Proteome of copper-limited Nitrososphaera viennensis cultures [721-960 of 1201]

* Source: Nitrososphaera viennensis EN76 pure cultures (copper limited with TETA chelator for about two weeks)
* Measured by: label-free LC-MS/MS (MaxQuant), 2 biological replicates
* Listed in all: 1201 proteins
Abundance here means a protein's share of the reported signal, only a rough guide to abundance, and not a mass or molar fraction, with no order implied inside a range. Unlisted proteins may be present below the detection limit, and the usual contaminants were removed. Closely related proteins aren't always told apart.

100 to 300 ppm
* Probable cobyric acid synthase (cobQ) [A0A060HUB3]
* Bifunctional protein FolD (folD) [A0A060HIF3]
* Aspartyl/glutamyl-tRNA(Asn/Gln) amidotransferase subunit B (gatB) [A0A060HK28]
* Threonine ammonia-lyase (ilvA) [A0A060HEX9]
* ABC uptake transporter, substrate-binding protein (mntA) [A0A060HRB6]
* Multicopper oxidase type 3 (NVIE_000600) [A0A060HF44]
* Putative ketosteroid isomerase-like protein (NVIE_001080) [A0A060HFZ1]
* ArsR family transcriptional regulator (NVIE_003080) [A0A060HMS8]
* Putative transcriptional regulator, ArsR family (NVIE_005180) [A0A060HDA8]
* Uncharacterized protein (NVIE_005810) [A0A060HGS9]
* TPR repeat protein (NVIE_005930) [A0A060HHH1]
* HTH arsR-type domain-containing protein (NVIE_006840) [A0A060HDY7]
* Putative dihydrolipoamide dehydrogenase (NVIE_008480) [A0A060HPC7]
* Putative Metal dependent phosphohydrolase (NVIE_009170) [A0A060HPK5]
* Uncharacterized protein (NVIE_016560) [A0A060HH70]
* Secondary thiamine-phosphate synthase enzyme (NVIE_017490) [A0A060HS79]
* Putative NADP oxidoreductase, coenzyme F420-dependent (NVIE_021170) [A0A060HIJ6]
* HEPN domain-containing protein (NVIE_021510) [A0A060HSJ6]
* Putative transcriptional regulatory protein arsR family (NVIE_021590) [A0A060HIP6]
* Uncharacterized protein (NVIE_028930) [A0A060HKX4]
* Uncharacterized protein (NVIE_029740) [A0A060HP32]
* Uncharacterized protein (NVIE_029750) [A0A060HL58]
* SpaA-like prealbumin fold domain-containing protein (NVIE_030270) [A0A060HLB2]
* Putative amidophosphoribosyltransferase (NVIE_0759) [A0A060HP51]
* Putative FAD synthase (ribL) [A0A060HMT7]
* 50S ribosomal protein L19e (rpl19e) [A0A060HKY7]
* 50S ribosomal protein L21e (rpl21e) [A0A060HKS5]
* 50S ribosomal protein L31e (rpl31e) [A0A060HIG5]
* Tryptophan synthase beta chain (trpB) [A0A060HME6]
* Tyrosine--tRNA ligase (tyrS) [A0A060HNQ5]

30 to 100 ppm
* Acetyl-CoA synthetase (acsA1) [A0A060HI65]
* Acylphosphatase (acyP) [A0A060HJ58]
* Putative alcohol dehydrogenase protein (adh3) [A0A060HJ48]
* Adenosylhomocysteinase (ahcY) [A0A060HMX6]
* Alanine--tRNA ligase (alaS) [A0A060HL87]
* Putative alanine dehydrogenase (ald) [A0A060HIJ3]
* Ammonia monooxygenase subunit A (amoA) [A0A060HNG6]
* Argininosuccinate lyase (argH) [A0A060HGK0]
* Arginine--tRNA ligase (argS) [A0A060HUS6]
* Putative asparagine synthase (asnB) [A0A060HHQ4]
* Putative CRISPR-associated helicase and HD nuclease Cas3 (cas3-1) [A0A060HLA6]
* Cobalt-precorrin-5B C(1)-methyltransferase (cbiD) [A0A060HG95]
* Cobalamin biosynthesis protein (cbiG) [A0A060HM26]
* ORC1-type DNA replication protein (cdc6-3) [A0A060HIA6]
* Precorrin-2 C20-methyltransferase (cobI) [A0A060HRG9]
* LPPG:FO 2-phospho-L-lactate transferase (cofD) [A0A060HC34]
* FO synthase subunit 2 (cofH2) [A0A060HQN5]
* Cyclic dehypoxanthine futalosine synthase (cofH3) [A0A060HRN3]
* Cysteine--tRNA ligase (cysS-2) [A0A060HM12]
* Chaperone protein DnaJ (dnaJ-2) [A0A060HJC0]
* DNA polymerase (dpo) [A0A060HR17]
* D-aminoacyl-tRNA deacylase (dtdA) [A0A060HF56]
* Translation initiation factor 1A (eIF-1a2) [A0A060HL54]
* Fibrillarin-like rRNA/tRNA 2-O-methyltransferase (flpA) [A0A060HKK7]
* Signal recognition particle receptor FtsY (ftsY) [A0A060HW94]
* Glutamate-ammonia ligase / Glutamine synthetase (glnA) [A0A060HFS4]
* Delta-aminolevulinic acid dehydratase (hemB2) [A0A060HKY4]
* 1-(5-phosphoribosyl)-5-[(5-phosphoribosylamino)methylideneamino] imidazole-4-carboxamide isomerase (hisA) [A0A060HU26]
* Putative heat-shock protein Hsp20 (hsp20-1) [A0A060HLM5]
* Isoleucine--tRNA ligase (ileS) [A0A060HNV1]
* 3-isopropylmalate dehydratase small subunit (leuD1) [A0A060HHD4]
* Leucine--tRNA ligase (leuS) [A0A060HQ85]
* 1,4-dihydroxy-6-naphtoate synthase (mqnD) [A0A060HRK6]
* Methionine sulfoxide reductase B (msrB2) [A0A060HHJ0]
* Putative NUDIX hydrolase (nudF) [A0A060HFU6]
* Cell division protein SepF (NVIE_000440) [A0A060HM15]
* Putative cyclase/dehydrase (NVIE_000480) [A0A060HKW7]
* Uncharacterized protein (NVIE_000520) [A0A060HFS8]
* Protein translation factor SUI1 homolog (NVIE_001560) [A0A060HL74]
* Putative amidohydrolase family protein (NVIE_001640) [A0A060HC53]
* Uncharacterized protein (NVIE_001700) [A0A060HFI7]
* Cupin domain-containing protein (NVIE_001790) [A0A060HMG3]
* Putative sensor protein (NVIE_001950) [A0A060HFL5]
* Putative acyl-CoA dehydrogenase (NVIE_002060) [A0A060HCA3]
* Putative uracil DNA glycosylase superfamily protein (NVIE_002390) [A0A060HGH5]
* DUF59 domain-containing protein (NVIE_002710) [A0A060HMP8]
* CopG family transcriptional regulator (NVIE_002820) [A0A060HFW5]
* Uncharacterized protein (NVIE_002920) [A0A060HGM0]
* Putative Glutamine amidotransferase class-I (NVIE_003130) [A0A060HFZ2]
* Putative transcription elongation factor NusA (NVIE_003460) [A0A060HMV9]
* Roadblock/LAMTOR2 domain-containing protein (NVIE_003560) [A0A060HG30]
* Uncharacterized protein (NVIE_003580) [A0A060HGT2]
* Nitrogen regulatory protein P-II (NVIE_003920) [A0A060HGW1]
* Uncharacterized protein (NVIE_004210) [A0A060HCZ7]
* NAD(P)/FAD-dependent oxidoreductase (NVIE_004430) [A0A060HGA8]
* Putative thioesterase superfamily protein (NVIE_004440) [A0A060HD21]
* Uncharacterized protein (NVIE_004530) [A0A060HN47]
* Uncharacterized protein (NVIE_004570) [A0A060HN52]
* Uncharacterized protein family UPF0201 (NVIE_004610) [A0A060HM52]
* DUF35 domain-containing protein (NVIE_004950) [A0A060HH56]
* Putative polyketide cyclase/dehydrase (NVIE_005690) [A0A060HDG7]
* Aldo/keto reductase (NVIE_005970) [A0A060HHH8]
* DUF2171 domain-containing protein (NVIE_006220) [A0A060HMM2]
* Uncharacterized protein (NVIE_006230) [A0A060HNQ7]
* Uncharacterized protein (NVIE_006830) [A0A060HH54]
* Putative AAA+ ATPase associated with various cellular activities (NVIE_006870) [A0A060HNY1]
* SMC-Scp complex subunit ScpB (NVIE_006990) [A0A060HP20]
* Roadblock/LAMTOR2 domain-containing protein (NVIE_007270) [A0A060HP40]
* Putative signal transduction response regulator, receiver domain (NVIE_007410) [A0A060HP48]
* Radical SAM domain protein (NVIE_007540) [A0A060HP57]
* Putative cutA1 divalent ion tolerance protein (NVIE_007580) [A0A060HP60]
* DUF354 domain-containing protein (NVIE_007600) [A0A060HE89]
* Transcriptional regulator, AsnC family (NVIE_007690) [A0A060HHF0]
* Putative thiosulfate sulfurtransferase (NVIE_007760) [A0A060HI74]
* Uncharacterized protein (NVIE_007860) [A0A060HI81]
* Uncharacterized protein (NVIE_007870) [A0A060HN63]
* Putative NUDIX hydrolase (NVIE_007940) [A0A060HEB5]
* Uncharacterized protein (NVIE_007980) [A0A060HHH5]
* PAC2 family protein (NVIE_008400) [A0A060HHL6]
* Piwi domain-containing protein (NVIE_009060) [A0A060HNJ0]
* Putative superfamily I DNA and RNA helicase (NVIE_009130) [A0A060HHV4]
* PilT protein domain protein (NVIE_009390) [A0A060HER6]
* Archaeal histone (NVIE_010150) [A0A060HNU7]
* MoaD/ThiS family protein (NVIE_010180) [A0A060HF07]
* Putative endoribonuclease L-PSP (NVIE_010480) [A0A060HIA8]
* Putative pyridoxamine 5-phosphate oxidase, FMN-binding (NVIE_010540) [A0A060HNY6]
* Putative transcriptional regulator (NVIE_011100) [A0A060HFE0]
* Cupin type-2 domain-containing protein (NVIE_011740) [A0A060HQI6]
* Putative pantothenate synthetase (NVIE_011900) [A0A060HPG3]
* Uncharacterized protein (NVIE_012010) [A0A060HJK8]
* Putative HAD-superfamily hydrolase, subfamily IIB (NVIE_012220) [A0A060HJM1]
* Putative translin family protein (NVIE_012250) [A0A060HIW3]
* Uncharacterized protein (NVIE_012500) [A0A060HIY6]
* PqqD family protein (NVIE_012970) [A0A060HJ32]
* GINS subunit domain-containing protein (NVIE_013410) [A0A060HJ77]
* Putative iron/lead transporter (NVIE_013460) [A0A060HJ83]
* Putative TfuA domain-containing protein (NVIE_013970) [A0A060HR31]
* C2H2-type domain-containing protein (NVIE_014000) [A0A060HK21]
* Uncharacterized protein (NVIE_014020) [A0A060HR35]
* Uncharacterized protein (NVIE_014240) [A0A060HGA7]
* YtkA-like domain-containing protein (NVIE_014270) [A0A060HR58]
* Transcriptional regulator, ArsR family (NVIE_014280) [A0A060HJG5]
* Copper resistance protein CopC/CopD (NVIE_014300) [A0A060HK45]
* Uncharacterized protein (NVIE_014540) [A0A060HK71]
* Putative phosphohydrolase, DHH superfamily (NVIE_014600) [A0A060HQ77]
* Putative Uncharacterized membrane-associated protein (NVIE_015120) [A0A060HRC9]
* CBS and Zinc Finger C2H2 domain-containing membrane protein (NVIE_015130) [A0A060HJR3]
* Double-stranded DNA-binding protein (NVIE_015190) [A0A060HGN1]
* DUF151 domain-containing protein (NVIE_015550) [A0A060HGT0]
* Phosphatase of the haloacid dehalogenase (HAD)-like hydrolase family (NVIE_015570) [A0A060HQI3]
* Uncharacterized protein (NVIE_016080) [A0A060HKW4]
* Putative DNA double-strand break repair Rad50 ATPase (NVIE_016790) [A0A060HKE6]
* Luciferase domain-containing protein (NVIE_017000) [A0A060HKG5]
* Putative NUDIX hydrolase (NVIE_017110) [A0A060HHA9]
* Putative RNA-binding protein containing KH domain (NVIE_017370) [A0A060HHD5]
* Putative serine/threonine protein kinase (NVIE_017380) [A0A060HLA8]
* Putative signal peptidase I (NVIE_017480) [A0A060HR70]
* TPM domain-containing protein (NVIE_017510) [A0A060HHE5]
* Dodecin domain-containing protein (NVIE_017580) [A0A060HR82]
* Uncharacterized protein (NVIE_017770) [A0A060HR98]
* Putative pterin-4-alpha-carbinolamine dehydratase (NVIE_017900) [A0A060HKP8]
* Putative PUA domain protein (NVIE_018290) [A0A060HHK2]
* tRNA (cytidine(56)-2-O)-methyltransferase (NVIE_018330) [A0A060HKS8]
* Gins51 C-terminal domain-containing protein (NVIE_018540) [A0A060HHN6]
* Uncharacterized protein (NVIE_018750) [A0A060HLN2]
* Uncharacterized protein (NVIE_018820) [A0A060HKX6]
* PRC-barrel domain-containing protein (NVIE_018990) [A0A060HKY9]
* Uncharacterized protein (NVIE_019030) [A0A060HSL6]
* DUF4242 domain-containing protein (NVIE_019070) [A0A060HHU5]
* LIM zinc-binding domain-containing protein (NVIE_019220) [A0A060HLT6]
* ABC efflux transporter, ATP-binding protein, Drug Exporter-1 (DrugE1) Family (NVIE_019700) [A0A060HRS3]
* Transcriptional regulator, AsnC family (NVIE_019760) [A0A060HSU5]
* SHOCT domain-containing protein (NVIE_020360) [A0A060HLB5]
* Putative helix-turn-helix domain-containing protein (NVIE_020390) [A0A060HS06]
* GRAM domain-containing protein (NVIE_020640) [A0A060HMD8]
* Nudix hydrolase domain-containing protein (NVIE_020960) [A0A060HT90]
* Uncharacterized protein (NVIE_021440) [A0A060HSI9]
* Glycosyltransferase subfamily 4-like N-terminal domain-containing protein (NVIE_021710) [A0A060HSK7]
* Putative amidohydrolase (NVIE_021900) [A0A060HSM3]
* Helicase HerA central domain-containing protein (NVIE_021920) [A0A060HLW7]
* Uncharacterized protein (NVIE_022030) [A0A060HIR4]
* Putative Type I restriction-modification system, modification subunit M (NVIE_022200) [A0A060HMW3]
* Putative transcriptional regulator, HxlR family (NVIE_022220) [A0A060HTR3]
* Nicotinamide-nucleotide adenylyltransferase (NVIE_022370) [A0A060HM07]
* PEFG-CTERM sorting domain-containing protein (NVIE_022810) [A0A060HTW6]
* Modification methylase (NVIE_023050) [A0A060HM63]
* Putative haloacid dehalogenase domain protein hydrolase (NVIE_023550) [A0A060HN64]
* O-methyltransferase, family 2 (NVIE_023730) [A0A060HMC5]
* Peptidoglycan binding-like domain-containing protein (NVIE_023750) [A0A060HT28]
* Putative glyoxalase/bleomycin resistance domain protein (NVIE_024660) [A0A060HNJ5]
* UPF0201 protein NVIE_025110 (NVIE_025110) [A0A060HNQ6]
* Uncharacterized protein (NVIE_025220) [A0A060HUM8]
* Putative Inositol-1-monophosphatase (NVIE_025260) [A0A060HTL3]
* Uncharacterized protein (NVIE_025340) [A0A060HJT4]
* ABC uptake transporter, ATP-binding protein (NVIE_025900) [A0A060HTU7]
* Uncharacterized protein (NVIE_025910) [A0A060HUX3]
* Isochorismatase hydrolase (NVIE_026260) [A0A060HP64]
* Transcriptional regulator, AsnC family (Modular protein) (NVIE_027120) [A0A060HPC8]
* DUF59 domain-containing protein (NVIE_027360) [A0A060HNH4]
* Activator of Hsp90 ATPase 1 family protein (NVIE_027440) [A0A060HUB9]
* Uncharacterized protein (NVIE_028100) [A0A060HPL9]
* ABC efflux transporter, FtsX-domain permease protein (NVIE_028560) [A0A060HPR4]
* Uncharacterized protein (NVIE_028630) [A0A060HNT6]
* Putative UspA domain protein (NVIE_028660) [A0A060HUN3]
* Rieske (2Fe-2S) domain protein (NVIE_028840) [A0A060HKW5]
* Putative cyclase (NVIE_029140) [A0A060HUU0]
* Putative transcriptional regulator, ArsR family (NVIE_029230) [A0A060HUV1]
* Putative transcriptional regulator, AsnC family (NVIE_029650) [A0A060HP22]
* HNH nuclease domain-containing protein (NVIE_029920) [A0A060HL76]
* Putative signal transduction histidine kinase, with phosphoacceptor and ATP binding domain (NVIE_030060) [A0A060HP62]
* Thiamine-binding protein domain-containing protein (NVIE_030150) [A0A060HWA1]
* Uncharacterized protein (NVIE_030160) [A0A060HP71]
* YkgJ family cysteine cluster protein (NVIE_030230) [A0A060HQA6]
* Uncharacterized protein (NVIE_0426) [A0A060HN18]
* Putative von Willebrand factor type A (NVIE_0840) [A0A060HEE4]
* Uncharacterized protein (NVIE_1166) [A0A060HQC7]
* Transcription regulator TrmB N-terminal domain-containing protein (NVIE_1768) [A0A060HHC2]
* HEPN domain-containing protein (NVIE_1886) [A0A060HHL9]
* Putative (P)ppGpp synthetase I, SpoT/RelA (NVIE_1908) [A0A060HSH6]
* Putative NADPH-dependent FMN reductase (NVIE_2290) [A0A060HIT8]
* Uncharacterized protein (NVIE_2798) [A0A060HUA5]
* Putative activator of Hsp90 ATPase 1 family protein (NVIE_2950) [A0A060HNV7]
* Pyruvoyl-dependent arginine decarboxylase (pdaD) [A0A060HHT8]
* Protein pelota homolog (pelA) [A0A060HN38]
* Putative prephenate dehydratase (pheA) [A0A060HN54]
* Phenylalanine--tRNA ligase alpha chain (pheS) [A0A060HBR9]
* DNA polymerase X family (polX) [A0A060HHM4]
* Amidophosphoribosyltransferase (purF) [A0A060HMN4]
* Formyltetrahydrofolate deformylase (purU) [A0A060HHR1]
* Orotidine 5-phosphate decarboxylase (pyrF) [A0A060HKH4]
* 2, 5-diamino-6-hydroxy-4-(5-phosphoribosylamino)pyrimidine 1-reductase, archaeal (ribD) [A0A060HTN5]
* 50S ribosomal protein L24e (rpl24e) [A0A060HVY7]
* 50S ribosomal protein L29 (rpl29p) [A0A060HNA6]
* 50S ribosomal protein L37ae (rpl37ae) [A0A060HFQ1]
* 30S ribosomal protein S25e (rps25e) [A0A060HHM1]
* 30S ribosomal protein S27e (rps27e) [A0A060HMI0]
* RNA 3-terminal phosphate cyclase (rtcA) [A0A060HG08]
* Phosphoserine phosphatase SerB (serB) [A0A060HHJ7]
* tRNA-guanine(15) transglycosylase (tgtA) [A0A060HIV8]
* Thiamine-monophosphate kinase (thiL) [A0A060HQF6]
* Archaeal thermosome subunit (ths1) [A0A060HJP8]
* Putative thymidylate synthase ThyX (thyX) [A0A060HC10]
* Indole-3-glycerol-phosphate synthase (trpC) [A0A060HNG1]
* Putative hydroxypyruvate reductase (ttuD) [A0A060HNP5]
* Flavin prenyltransferase UbiX (ubiX) [A0A060HHC5]
* UvrABC system protein A (uvrA) [A0A060HFE5]
* UvrABC system protein B (uvrB) [A0A060HII8]
* Valine--tRNA ligase (valS) [A0A060HM95]
* Ribonuclease VapC (vapC) [A0A060HTJ5]
* Putative UDP-N-acetylglucosamine 2-epimerase (wecB) [A0A060HHY9]